## Argininosuccinate lyase (argH) in Clostridioides difficile [Q182I5]

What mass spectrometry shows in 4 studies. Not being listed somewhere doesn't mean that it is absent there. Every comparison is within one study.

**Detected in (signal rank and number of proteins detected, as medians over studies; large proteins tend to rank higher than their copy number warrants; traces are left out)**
- cultured cells  #780 of 1300 (2 studies, 770 to 790)
- cultured cells (Clostridioides difficile with Agathobacter rectalis)  #940 of 1700 (1 study)

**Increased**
- co-culture with Agathobacter rectalis vs mono-culture — Clostridioides difficile 630 grown anaerobically in mGAM medium — 2.2x (n=4)

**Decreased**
- spores vs vegetative cells — spores of Clostridioides difficile 630 vs vegetative cells of Clostridioides difficile 630 grown in culture — 15x (n=3)